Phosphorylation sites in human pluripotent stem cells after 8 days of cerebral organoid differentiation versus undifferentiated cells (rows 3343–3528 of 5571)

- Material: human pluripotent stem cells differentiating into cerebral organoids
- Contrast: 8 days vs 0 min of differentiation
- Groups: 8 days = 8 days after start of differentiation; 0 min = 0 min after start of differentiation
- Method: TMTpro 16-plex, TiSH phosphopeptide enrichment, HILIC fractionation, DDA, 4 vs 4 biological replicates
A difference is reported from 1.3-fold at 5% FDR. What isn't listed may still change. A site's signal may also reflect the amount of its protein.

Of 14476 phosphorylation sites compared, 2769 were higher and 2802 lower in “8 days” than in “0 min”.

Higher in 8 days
gene,residue,accession,name,fold,replicates agreeing
TMCC1,S134,O94876,Transmembrane and coiled-coil domains protein 1,1.6-fold,4/4
KLC2,S582,Q9H0B6,Kinesin light chain 2,1.6-fold,4/4
AGBL5,S809,Q8NDL9,Cytosolic carboxypeptidase-like protein 5,1.6-fold,3/3
TPD52L2,S166,O43399,Tumor protein D54,1.6-fold,3/3
TCEAL3,S65,Q969E4,Transcription elongation factor A protein-like 3,1.6-fold,3/3
CHORDC1,S110,Q9UHD1,Cysteine and histidine-rich domain-containing protein 1,1.6-fold,2/2
FOXO3,S284,O43524,Forkhead box protein O3,1.6-fold,2/2
PACS2,S349,Q86VP3,Phosphofurin acidic cluster sorting protein 2,1.6-fold,4/4
KIF5C,S935,O60282,Kinesin heavy chain isoform 5C,1.6-fold,2/2
DDX17,S599,Q92841,Probable ATP-dependent RNA helicase DDX17,1.6-fold,4/4
ATP8A1,S29,Q9Y2Q0,Phospholipid-transporting ATPase IA,1.6-fold,2/2
BAIAP2,S492,Q9UQB8,BAR/IMD domain-containing adapter protein 2,1.6-fold,3/3
BEND5,S53,Q7L4P6,BEN domain-containing protein 5,1.6-fold,4/4
KANSL3,S523,Q9P2N6,KAT8 regulatory NSL complex subunit 3,1.6-fold,2/2
FKBP3,S34,Q00688,Peptidyl-prolyl cis-trans isomerase FKBP3,1.6-fold,3/3
POC5,S109,Q8NA72,Centrosomal protein POC5,1.6-fold,2/2
CBX1,S89,P83916,Chromobox protein homolog 1,1.6-fold,4/4
BRF1,S553,Q92994,Transcription factor IIIB 90 kDa subunit,1.6-fold,4/4
KIF4A,S815,O95239,Chromosome-associated kinesin KIF4A,1.6-fold,4/4
KIFAP3,S60,Q92845,Kinesin-associated protein 3,1.6-fold,3/3
CHD7,T2542,Q9P2D1,Chromodomain-helicase-DNA-binding protein 7,1.6-fold,4/4
PCDH7,S867,H0YAH0,,1.6-fold,3/3
NAV1,S763,Q8NEY1,Neuron navigator 1,1.6-fold,4/4
CCNL1,S482,Q9UK58,Cyclin-L1,1.6-fold,2/2
TANC1,S1564,Q9C0D5,Protein TANC1,1.6-fold,2/2
HDGFL3,S162,Q9Y3E1,Hepatoma-derived growth factor-related protein 3,1.6-fold,4/4
H1-5,S2,P16401,Histone H1.5,1.6-fold,4/4
CEP170,S379,Q5SW79,Centrosomal protein of 170 kDa,1.6-fold,4/4
PPP1R12A,T508,O14974,Protein phosphatase 1 regulatory subunit 12A,1.6-fold,4/4
TBCB,S31,Q99426,Tubulin-folding cofactor B,1.6-fold,3/3
CSNK1E,S389,P49674,Casein kinase I isoform epsilon,1.6-fold,3/3
ALG13,S443,Q9NP73,UDP-N-acetylglucosamine transferase subunit ALG13,1.6-fold,4/4
CROCC,S1660,Q5TZA2,Rootletin,1.6-fold,3/3
FAM234A,S21,Q9H0X4,Protein FAM234A,1.6-fold,4/4
ZNF407,S1262,Q9C0G0,Zinc finger protein 407,1.6-fold,4/4
KLC2,S610,Q9H0B6,Kinesin light chain 2,1.6-fold,4/4
GLCCI1,S223,Q86VQ1,Glucocorticoid-induced transcript 1 protein,1.6-fold,4/4
GTF2F1,T445,P35269,General transcription factor IIF subunit 1,1.6-fold,3/3
YEATS2,S157,Q9ULM3,YEATS domain-containing protein 2,1.6-fold,2/2
NUCKS1,S223,Q9H1E3,Nuclear ubiquitous casein and cyclin-dependent kinase substrate 1,1.6-fold,4/4
ADAM9,S758,Q13443,Disintegrin and metalloproteinase domain-containing protein 9,1.6-fold,4/4
GLI4,S86,P10075,Zinc finger protein GLI4,1.6-fold,4/4
ZNF609,T1315,O15014,Zinc finger protein 609,1.6-fold,2/2
MAP1B,T1282,P46821,Microtubule-associated protein 1B,1.6-fold,3/3
PHLDB2,S204,Q86SQ0,Pleckstrin homology-like domain family B member 2,1.6-fold,4/4
NSD3,S585,Q9BZ95,Histone-lysine N-methyltransferase NSD3,1.6-fold,4/4
THOC2,T1289,Q8NI27,THO complex subunit 2,1.6-fold,4/4
NF1,S2599,P21359,Neurofibromin,1.6-fold,2/2
EPB41L1,S782,Q9H4G0,Band 4.1-like protein 1,1.6-fold,2/2
ZNF462,T297,Q96JM2,Zinc finger protein 462,1.6-fold,2/2
HIC2,S348,Q96JB3,Hypermethylated in cancer 2 protein,1.6-fold,4/4
BAI1,S1466,A0A2R8Y5M7,Brain-specific angiogenesis inhibitor 1,1.6-fold,4/4
TOP2B,S1552,Q02880,DNA topoisomerase 2-beta,1.6-fold,4/4
ZEB2,S703,O60315,Zinc finger E-box-binding homeobox 2,1.6-fold,2/2
SOS1,S1210,Q07889,Son of sevenless homolog 1,1.6-fold,4/4
RBMX,S58,P38159,"RNA-binding motif protein, X chromosome",1.6-fold,4/4
GJA1,S328,P17302,Gap junction alpha-1 protein,1.6-fold,3/3
EPB41L1,S544,Q9H4G0,Band 4.1-like protein 1,1.6-fold,4/4
SAFB,S794,Q15424,Scaffold attachment factor B1,1.6-fold,4/4
AIFM1,S268,O95831,"Apoptosis-inducing factor 1, mitochondrial",1.6-fold,4/4
ELAVL1,S202,Q15717,ELAV-like protein 1,1.6-fold,4/4
RALGPS2,S308,Q86X27,Ras-specific guanine nucleotide-releasing factor RalGPS2,1.6-fold,4/4
NR6A1,S191,Q15406,Nuclear receptor subfamily 6 group A member 1,1.6-fold,4/4
LRRFIP2,S328,Q9Y608,Leucine-rich repeat flightless-interacting protein 2,1.6-fold,4/4
ZNF521,S1104,Q96K83,Zinc finger protein 521,1.6-fold,3/3
ANK3,S1459,Q12955,Ankyrin-3,1.6-fold,4/4
TBC1D4,S588,O60343,TBC1 domain family member 4,1.6-fold,4/4
NRCAM,S1226,Q92823,Neuronal cell adhesion molecule,1.6-fold,4/4
ITSN1,S318,Q15811,Intersectin-1,1.6-fold,2/2
SSBP3,S347,Q9BWW4,Single-stranded DNA-binding protein 3,1.6-fold,4/4
SUCO,S1081,Q9UBS9,SUN domain-containing ossification factor,1.6-fold,4/4
RERE,T599,Q9P2R6,Arginine-glutamic acid dipeptide repeats protein,1.6-fold,4/4
NCOR1,S2184,O75376,Nuclear receptor corepressor 1,1.6-fold,4/4
CPSF7,S197,Q8N684,Cleavage and polyadenylation specificity factor subunit 7,1.6-fold,3/3
RSF1,S604,Q96T23,Remodeling and spacing factor 1,1.6-fold,4/4
ACTB,S239,P60709,"Actin, cytoplasmic 1",1.6-fold,4/4
EPB41L1,S784,Q9H4G0,Band 4.1-like protein 1,1.6-fold,4/4
BCLAF3,S139,A2AJT9,BCLAF1 and THRAP3 family member 3,1.6-fold,4/4
GLCCI1,S397,Q86VQ1,Glucocorticoid-induced transcript 1 protein,1.6-fold,4/4
TBKBP1,S335,A7MCY6,TANK-binding kinase 1-binding protein 1,1.6-fold,3/3
HDGF,S133,P51858,Hepatoma-derived growth factor,1.6-fold,4/4
RASSF8,T131,Q8NHQ8,Ras association domain-containing protein 8,1.6-fold,3/3
AGAP1,T836,Q9UPQ3,"Arf-GAP with GTPase, ANK repeat and PH domain-containing protein 1",1.6-fold,4/4
RPRD2,S374,Q5VT52,Regulation of nuclear pre-mRNA domain-containing protein 2,1.6-fold,4/4
CFAP410,S136,O43822,Cilia- and flagella-associated protein 410,1.6-fold,2/2
RBM15B,T631,Q8NDT2,Putative RNA-binding protein 15B,1.6-fold,4/4
GOLIM4,Y613,O00461,Golgi integral membrane protein 4,1.6-fold,4/4
PHF14,S530,O94880,PHD finger protein 14,1.6-fold,2/2
PIAS1,S503,O75925,E3 SUMO-protein ligase PIAS1,1.6-fold,4/4
HMGXB4,S102,Q9UGU5,HMG domain-containing protein 4,1.6-fold,3/3
CWC22,S56,Q9HCG8,Pre-mRNA-splicing factor CWC22 homolog,1.6-fold,2/2
PLCG1,S1248,P19174,"1-phosphatidylinositol 4,5-bisphosphate phosphodiesterase gamma-1",1.6-fold,4/4
EP400,S1732,Q96L91,E1A-binding protein p400,1.6-fold,4/4

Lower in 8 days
gene name,residue,accession,protein name,fold,replicates agreeing
MYBBP1A,T1227,Q9BQG0,Myb-binding protein 1A,1.6-fold,4/4
C2CD4C,S273,Q8TF44,C2 calcium-dependent domain-containing protein 4C,1.6-fold,4/4
DDX3X,S594,O00571,ATP-dependent RNA helicase DDX3X,1.6-fold,4/4
PALM3,S439,A6NDB9,Paralemmin-3,1.6-fold,4/4
SIRT1,S47,Q96EB6,NAD-dependent protein deacetylase sirtuin-1,1.6-fold,4/4
PALM2AKAP2,S1009,Q9Y2D5,PALM2-AKAP2 fusion protein,1.6-fold,4/4
ZNRF2,S145,Q8NHG8,E3 ubiquitin-protein ligase ZNRF2,1.6-fold,4/4
KIAA1033,T1157,A0A087X256,WASH complex subunit 7,1.6-fold,4/4
TRIOBP,S882,Q9H2D6,TRIO and F-actin-binding protein,1.6-fold,4/4
PRR5-ARHGAP8,S555,B1AHC3,Rho GTPase-activating protein 8,1.6-fold,3/3
EHD1,S456,Q9H4M9,EH domain-containing protein 1,1.6-fold,2/2
SVIL,S270,O95425,Supervillin,1.6-fold,2/2
AUTS2,T1238,Q8WXX7,Autism susceptibility gene 2 protein,1.6-fold,4/4
CDCA2,S756,Q69YH5,Cell division cycle-associated protein 2,1.6-fold,4/4
SLC19A1,S5,P41440,Reduced folate transporter,1.6-fold,4/4
USP36,S742,Q9P275,Ubiquitin carboxyl-terminal hydrolase 36,1.6-fold,4/4
BARD1,T299,Q99728,BRCA1-associated RING domain protein 1,1.6-fold,4/4
SLC1A5,S539,Q15758,Neutral amino acid transporter B(0),1.6-fold,2/2
CCDC28B,S46,Q9BUN5,Coiled-coil domain-containing protein 28B,1.6-fold,3/3
ADGRG2,S1010,Q8IZP9,Adhesion G-protein coupled receptor G2,1.6-fold,2/2
TNKS1BP1,S1138,Q9C0C2,182 kDa tankyrase-1-binding protein,1.6-fold,4/4
MTREX,S40,P42285,Exosome RNA helicase MTR4,1.6-fold,4/4
SRRM2,S440,Q9UQ35,Serine/arginine repetitive matrix protein 2,1.6-fold,4/4
ZMYM3,T826,Q14202,Zinc finger MYM-type protein 3,1.6-fold,4/4
SMARCE1,S314,Q969G3,SWI/SNF-related matrix-associated actin-dependent regulator of chromatin subfamily E member 1,1.6-fold,3/3
SET,S184,Q01105,Protein SET,1.6-fold,4/4
MOCOS,S530,Q96EN8,Molybdenum cofactor sulfurase,1.6-fold,3/3
FANCD2,S1412,Q9BXW9,Fanconi anemia group D2 protein,1.6-fold,3/3
SRSF7,S192,Q16629,Serine/arginine-rich splicing factor 7,1.6-fold,3/3
PKN2,T121,Q16513,Serine/threonine-protein kinase N2,1.6-fold,2/2
TICRR,S938,Q7Z2Z1,Treslin,1.6-fold,2/2
PFN1,S92,P07737,Profilin-1,1.6-fold,3/3
GPS1,T479,Q13098,COP9 signalosome complex subunit 1,1.6-fold,4/4
MEN1,S487,O00255,Menin,1.6-fold,2/2
CCDC88C,T1622,Q9P219,Protein Daple,1.6-fold,3/3
MAP4,S60,P27816,Microtubule-associated protein,1.6-fold,3/3
NOLC1,T610,Q14978,Nucleolar and coiled-body phosphoprotein 1,1.6-fold,4/4
ZRANB2,S268,O95218,Zinc finger Ran-binding domain-containing protein 2,1.6-fold,4/4
GTSE1,S582,Q9NYZ3,G2 and S phase-expressed protein 1,1.5-fold,4/4
EIF4G2,S17,P78344,Eukaryotic translation initiation factor 4 gamma 2,1.5-fold,4/4
SRRM2,S424,Q9UQ35,Serine/arginine repetitive matrix protein 2,1.5-fold,4/4
CASP8AP2,S567,Q9UKL3,CASP8-associated protein 2,1.5-fold,4/4
MTCL1,S1808,Q9Y4B5,Microtubule cross-linking factor 1,1.5-fold,2/2
TACC2,S2256,O95359,Transforming acidic coiled-coil-containing protein 2,1.5-fold,4/4
LIG1,T183,P18858,DNA ligase 1,1.5-fold,4/4
MTBP,S639,Q96DY7,Mdm2-binding protein,1.5-fold,4/4
SRRM1,S707,Q8IYB3,Serine/arginine repetitive matrix protein 1,1.5-fold,4/4
RAB13,S178,P51153,Ras-related protein Rab-13,1.5-fold,4/4
RIF1,S2234,Q5UIP0,Telomere-associated protein RIF1,1.5-fold,3/3
PRAG1,S745,Q86YV5,Inactive tyrosine-protein kinase PRAG1,1.5-fold,4/4
SH3BP1,S550,Q9Y3L3,SH3 domain-binding protein 1,1.5-fold,3/3
SFPQ,T226,P23246,"Splicing factor, proline- and glutamine-rich",1.5-fold,3/3
FANCI,S407,Q9NVI1,Fanconi anemia group I protein,1.5-fold,4/4
LIG1,S141,P18858,DNA ligase 1,1.5-fold,4/4
RAD51AP1,S318,Q96B01,RAD51-associated protein 1,1.5-fold,4/4
CLINT1,T308,Q14677,Clathrin interactor 1,1.5-fold,4/4
KIF1A,S1094,Q12756,Kinesin-like protein KIF1A,1.5-fold,4/4
GTF3C1,T514,Q12789,General transcription factor 3C polypeptide 1,1.5-fold,4/4
SRRM2,S1562,Q9UQ35,Serine/arginine repetitive matrix protein 2,1.5-fold,3/3
MBD3,S86,O95983,Methyl-CpG-binding domain protein 3,1.5-fold,4/4
ATF7IP,S445,Q6VMQ6,Activating transcription factor 7-interacting protein 1,1.5-fold,4/4
EMD,S87,P50402,Emerin,1.5-fold,3/3
AHNAK,S177,Q09666,Neuroblast differentiation-associated protein AHNAK,1.5-fold,4/4
MKI67,S1375,P46013,Proliferation marker protein Ki-67,1.5-fold,3/3
NCOR2,S1479,Q9Y618,Nuclear receptor corepressor 2,1.5-fold,3/3
RESF1,S1358,Q9HCM1,Retroelement silencing factor 1,1.5-fold,4/4
COIL,S271,P38432,Coilin,1.5-fold,2/2
PDS5B,T1370,Q9NTI5,Sister chromatid cohesion protein PDS5 homolog B,1.5-fold,4/4
FGD6,S1293,Q6ZV73,"FYVE, RhoGEF and PH domain-containing protein 6",1.5-fold,4/4
DDX55,S544,Q8NHQ9,ATP-dependent RNA helicase DDX55,1.5-fold,4/4
POLM,S235,Q9H980,,1.5-fold,4/4
LARP4,S722,Q71RC2,La-related protein 4,1.5-fold,4/4
ATXN2,S784,Q99700,Ataxin-2,1.5-fold,4/4
LSR,S581,Q86X29,Lipolysis-stimulated lipoprotein receptor,1.5-fold,3/3
NCL,S60,P19338,Nucleolin,1.5-fold,4/4
SRRM2,S1601,Q9UQ35,Serine/arginine repetitive matrix protein 2,1.5-fold,4/4
KPNA6,T3,O60684,Importin subunit alpha-7,1.5-fold,4/4
KIAA1217,S1650,Q5T5P2,Sickle tail protein homolog,1.5-fold,4/4
WASHC2A,S772,Q641Q2,WASH complex subunit 2A,1.5-fold,2/2
PLEKHG3,S488,A1L390,Pleckstrin homology domain-containing family G member 3,1.5-fold,4/4
PTDSS1,S442,P48651,Phosphatidylserine synthase 1,1.5-fold,4/4
DGCR8,S377,Q8WYQ5,Microprocessor complex subunit DGCR8,1.5-fold,4/4
ACIN1,S1331,Q9UKV3,Apoptotic chromatin condensation inducer in the nucleus,1.5-fold,3/3
DHCR7,S14,Q9UBM7,7-dehydrocholesterol reductase,1.5-fold,4/4
LIMK2,T278,P53671,LIM domain kinase 2,1.5-fold,3/3
NAV2,S458,A0A0A0MTL4,Neuron navigator 2,1.5-fold,2/2
PRKCD,S664,Q05655,Protein kinase C delta type,1.5-fold,4/4
TNKS1BP1,S672,Q9C0C2,182 kDa tankyrase-1-binding protein,1.5-fold,4/4
BLM,S328,P54132,Bloom syndrome protein,1.5-fold,3/3
STX6,S2,O43752,Syntaxin-6,1.5-fold,2/2
RRP1B,S732,Q14684,Ribosomal RNA processing protein 1 homolog B,1.5-fold,4/4
MYO18A,S1640,Q92614,Unconventional myosin-XVIIIa,1.5-fold,3/3
MYCN,S375,P04198,N-myc proto-oncogene protein,1.5-fold,3/3